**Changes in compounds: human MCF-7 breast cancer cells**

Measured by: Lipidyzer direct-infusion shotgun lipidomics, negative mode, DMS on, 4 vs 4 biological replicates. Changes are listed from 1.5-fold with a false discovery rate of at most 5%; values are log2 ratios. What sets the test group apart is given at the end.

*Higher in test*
- PE P-18:2_20:4: +2.0
- PC 18:0_20:5: +2.0
- PE P-16:0_22:5: +2.0
- PE P-16:0_20:5: +1.8
- PE P-18:1_20:4: +1.8
- PE P-18:1_20:5: +1.8
- PC 18:0_20:4: +1.8
- PE P-16:0_22:6: +1.8
- PC 18:0_20:3: +1.8
- PE P-18:1_22:5: +1.7
- PE P-16:0_20:4: +1.7
- PC 16:0_20:5: +1.7
- PE P-18:1_22:6: +1.7
- PC 16:0_20:4: +1.5
- PE O-16:0_22:5: +1.5
- PE P-18:0_20:4: +1.5
- PC 18:0_18:2: +1.4
- PC 16:0_20:3: +1.4
- PE P-18:0_22:6: +1.3
- PE P-18:0_22:5: +1.3
- PE O-16:0_20:4: +1.3
- LPC 20:4: +1.2
- PE 16:0_22:5: +1.2
- PE P-18:0_20:5: +1.2
- PC 20:0_20:4: +1.1
- PC 15:0_20:4: +1.0
- PC 15:0_18:2: +1.0
- LPC 18:0: +1.0
- PE P-18:1_20:3: +1.0
- PC 16:0_22:5: +1.0
- PC 16:0_18:2: +1.0
- PE 16:0_22:6: +0.9
- PE 18:0_20:4: +0.9
- PE 18:0_20:3: +0.9
- PC 14:0_20:4: +0.9
- PC 18:0_22:5: +0.9
- PC 18:0_18:3: +0.9
- LPE 20:4: +0.8
- PC 14:0_20:3: +0.8
- PE 18:0_20:5: +0.8
- PE 18:0_18:2: +0.8
- PC 12:0_18:0: +0.8
- PE O-18:0_22:5: +0.8
- PE P-18:0_20:3: +0.7
- PC 17:0_18:2: +0.7
- PC 17:0_20:4: +0.7
- PE P-16:0_22:4: +0.7
- PC 18:0_18:0: +0.7
- PE O-18:0_20:5: +0.7
- PE P-16:0_20:3: +0.7
- PE 18:0_22:5: +0.7
- PE O-18:0_20:4: +0.6
- PE 14:0_22:6: +0.6
- PE 17:0_20:4: +0.6
- PE O-18:0_20:3: +0.6
- PC 18:0_22:6: +0.6
- PC 18:1_20:5: +0.6

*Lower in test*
- PC 18:1_22:4: -1.3
- PC 14:1_18:1: -1.1
- PE 18:1_22:2: -1.1
- PC 18:1_22:2: -1.1
- PC 18:1_18:1: -1.1
- PC 18:1_20:1: -1.0
- PC 16:0_22:2: -1.0
- PE 18:1_20:1: -1.0
- PE 18:1_22:1: -1.0
- PE 18:1_16:1: -0.9
- PE 18:1_14:1: -0.9
- LPE 20:1: -0.9
- PC 14:0_20:1: -0.9
- PE 22:0_18:1: -0.8
- PE 18:1_18:1: -0.8
- PC 18:1_22:6: -0.8
- PC 16:0_20:1: -0.8
- PC 18:1_22:1: -0.8
- PE 14:0_16:0: -0.8
- PC 16:1_18:1: -0.8
- PE 16:0_20:1: -0.7
- PE 14:1_16:0: -0.7
- PC 18:1_20:2: -0.7
- PC 16:1_20:0: -0.7
- PE 18:0_14:1: -0.7
- PE 18:1_22:4: -0.7
- PC 18:1_20:0: -0.7
- PE 16:0_16:0: -0.6
- PE O-18:0_20:1: -0.6

The two groups: giredestrant (1 nM, 7 days) vs DMSO. Giredestrant is an oral selective estrogen receptor degrader that blocks estrogen signalling in ER-positive breast cancer. MCF-7 cells were exposed to 1 nM giredestrant or DMSO vehicle for seven days, with one reseeding in between, and their phospholipids were profiled by shotgun lipidomics. The question is whether endocrine blockade enriches membranes in polyunsaturated fatty acids, which predisposes cells to lipid peroxidation and ferroptosis.

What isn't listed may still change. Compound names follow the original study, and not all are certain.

The largest increases are in plasmalogen PE species carrying 20:4, 20:5, 22:5 or 22:6 chains, and in PC species with 18:0 paired to arachidonate or eicosapentaenoate. Many species carrying monounsaturated 18:1, 20:1 or 22:1 chains fall, including PC 18:1_18:1 and PE 18:1_18:1, so the profile shifts from monounsaturated towards polyunsaturated phospholipids. Giredestrant slows proliferation in these cells, and part of the shift may come from cell-cycle arrest rather than a direct effect on lipid enzymes.